Title: Stearic acid (entries 1 to 158 of 317)

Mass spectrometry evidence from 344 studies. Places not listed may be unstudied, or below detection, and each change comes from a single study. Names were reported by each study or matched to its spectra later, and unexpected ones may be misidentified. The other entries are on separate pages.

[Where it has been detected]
blood plasma (Homo sapiens)	48 studies
blood serum (Homo sapiens)	27 studies
blood serum (Mus musculus)	27 studies
liver (Mus musculus)	19 studies
blood plasma (Mus musculus)	16 studies
feces (Homo sapiens)	11 studies
heart (Mus musculus)	8 studies
skeletal muscle (Mus musculus)	8 studies
brain (Mus musculus)	6 studies
cecal contents (Mus musculus)	6 studies
feces (Mus musculus)	5 studies
kidney (Mus musculus)	5 studies
bone marrow-derived macrophages (Mus musculus)	5 studies
lung (Mus musculus)	4 studies
blood plasma (Rattus norvegicus)	4 studies
cultured cells (Saccharomyces cerevisiae)	4 studies
skeletal muscle (Bos taurus)	3 studies
cultured cells (Escherichia coli)	3 studies
urine (Homo sapiens)	3 studies
blood (Homo sapiens)	3 studies
skeletal muscle (Homo sapiens)	3 studies
RAW264.7 cells (Mus musculus)	3 studies
gastrocnemius muscle (Mus musculus)	3 studies
colon (Mus musculus)	3 studies
hippocampus (Mus musculus)	3 studies
heart (Rattus norvegicus)	3 studies
liver (Rattus norvegicus)	3 studies
feces (microbial community with Homo sapiens)	3 studies
head (Drosophila melanogaster)	2 studies
MDA-MB-468 cells (Homo sapiens)	2 studies
fibroblasts (Homo sapiens)	2 studies
induced neurons (Homo sapiens)	2 studies
cerebrospinal fluid (Homo sapiens)	2 studies
PC-3 cells (Homo sapiens)	2 studies
saliva (Homo sapiens)	2 studies
liver (Homo sapiens)	2 studies
platelets (Homo sapiens)	2 studies
A375 cells (Homo sapiens)	2 studies
red blood cells (Homo sapiens)	2 studies
MDA-MB-231 cells (Homo sapiens)	2 studies
NIH-3T3 cells (Mus musculus)	2 studies
blood (Mus musculus)	2 studies
cortex (Mus musculus)	2 studies
colon contents (Mus musculus)	2 studies
right ventricle (Rattus norvegicus)	2 studies
cultured cells (Trypanosoma brucei brucei)	2 studies
cultured cells (Acinetobacter johnsonii)	1 study
cultured cells (Acinetobacter radioresistens)	1 study
eggs (Aedes albopictus)	1 study
shoot (Arabidopsis thaliana)	1 study
leaf (Arabidopsis thaliana)	1 study
seedling shoots (Arabidopsis thaliana)	1 study
cultured cells (Auxenochlorella protothecoides)	1 study
blood plasma (Bos taurus)	1 study
uterine fluid (Bos taurus)	1 study
leaf (Brassica nigra)	1 study
cultured cells (Breviolum minutum)	1 study
whole animal (Caenorhabditis elegans)	1 study
duodenum (Canis lupus familiaris)	1 study
ileum (Canis lupus familiaris)	1 study
colon (Canis lupus familiaris)	1 study
rectum (Canis lupus familiaris)	1 study
MDCK cells (Canis lupus familiaris)	1 study
1771 cells (Canis lupus familiaris)	1 study
17CM98 cells (Canis lupus familiaris)	1 study
Abram cells (Canis lupus familiaris)	1 study
Angus cells (Canis lupus familiaris)	1 study
Bliley cells (Canis lupus familiaris)	1 study
C2 cells (Canis lupus familiaris)	1 study
CML10C2 cells (Canis lupus familiaris)	1 study
CML6M cells (Canis lupus familiaris)	1 study
CMT12 cells (Canis lupus familiaris)	1 study
CMT27 cells (Canis lupus familiaris)	1 study
CTAC cells (Canis lupus familiaris)	1 study
Cindy-HSA cells (Canis lupus familiaris)	1 study
D17 cells (Canis lupus familiaris)	1 study
DH82 cells (Canis lupus familiaris)	1 study
Den-HSA cells (Canis lupus familiaris)	1 study
Gracie cells (Canis lupus familiaris)	1 study
HMPOS cells (Canis lupus familiaris)	1 study
Jones cells (Canis lupus familiaris)	1 study
Kinsey cells (Canis lupus familiaris)	1 study
McKinley cells (Canis lupus familiaris)	1 study
Moresco cells (Canis lupus familiaris)	1 study
Nike cells (Canis lupus familiaris)	1 study
OS24 cells (Canis lupus familiaris)	1 study
OSA8 cells (Canis lupus familiaris)	1 study
PARKS cells (Canis lupus familiaris)	1 study
SB cells (Canis lupus familiaris)	1 study
STSA-1 cells (Canis lupus familiaris)	1 study
Tyler1 cells (Canis lupus familiaris)	1 study
Tyler2 cells (Canis lupus familiaris)	1 study
Yamane cells (Canis lupus familiaris)	1 study
whole larvae (Centroptilum triangulifer)	1 study
cultured cells (Chlamydomonas reinhardtii)	1 study
mother bulb (Corydalis yanhusuo)	1 study
son bulb (Corydalis yanhusuo)	1 study
CHO cells (Cricetulus griseus)	1 study
cultured cells (Cryptococcus neoformans)	1 study
larva (Danio rerio)	1 study
embryo (Danio rerio)	1 study
whole body (Drosophila melanogaster)	1 study
cultured cells (Eggerthella lenta)	1 study
colonized wood (Exidia glandulosa with Fagus sylvatica)	1 study
feces (Felis catus)	1 study
cultured cells (Fusobacterium nucleatum)	1 study
breast (Homo sapiens)	1 study
keratinocytes (Homo sapiens)	1 study
melanoma cells (Homo sapiens)	1 study
sputum (Homo sapiens)	1 study
pancreatic cyst fluid (Homo sapiens)	1 study
BeWo cells (Homo sapiens)	1 study
pluripotent stem cells (Homo sapiens)	1 study
muscle (Homo sapiens)	1 study
cord blood plasma (Homo sapiens)	1 study
K562 cells (Homo sapiens)	1 study
foreskin (Homo sapiens)	1 study
breast milk (Homo sapiens)	1 study
HTR-8/SVneo cells (Homo sapiens)	1 study
blood serum (Homo sapiens with Plasmodium falciparum)	1 study
feces (Homo sapiens with microbial community)	1 study
jejunum lumen (Homo sapiens)	1 study
intestinal lumen (Homo sapiens)	1 study
stool (Homo sapiens)	1 study
thyroid (Homo sapiens)	1 study
hPSC-derived Schwann cells (Homo sapiens)	1 study
fallopian tube epithelial cells (Homo sapiens)	1 study
ovarian cancer cells (Homo sapiens)	1 study
BIN-67 cells (Homo sapiens)	1 study
UOK262 cells (Homo sapiens)	1 study
amniotic fluid (Homo sapiens)	1 study
prostate tumor xenograft (Homo sapiens with Mus musculus)	1 study
colorectal cancer cells (Homo sapiens)	1 study
rectal tumor (Homo sapiens)	1 study
U2OS cells (Homo sapiens)	1 study
BT-474 cells (Homo sapiens)	1 study
CAL-120 cells (Homo sapiens)	1 study
HCC1806 cells (Homo sapiens)	1 study
Hs 578T cells (Homo sapiens)	1 study
MCF7 cells (Homo sapiens)	1 study
SUM159PT cells (Homo sapiens)	1 study
pulmonary artery smooth muscle cells (Homo sapiens)	1 study
colorectal tumor (Homo sapiens)	1 study
MDA-MB-453 cells (Homo sapiens)	1 study
HEK293 cells (Homo sapiens)	1 study
A375-VR cells (Homo sapiens)	1 study
HEK293T cells (Homo sapiens)	1 study
red blood cells (Homo sapiens with Babesia divergens)	1 study
natural killer cells (Homo sapiens)	1 study
clear cell renal cell carcinoma (Homo sapiens)	1 study
kidney (Homo sapiens)	1 study
shoot (Hordeum vulgare)	1 study
leaf (Lactuca sativa)	1 study
pupa (Megachile rotundata)	1 study
brain (Mesocricetus auratus)	1 study
juvenile (Metacarcinus magister)	1 study
cultured cells (Microchloropsis gaditana)	1 study
blood plasma (Mirounga angustirostris)	1 study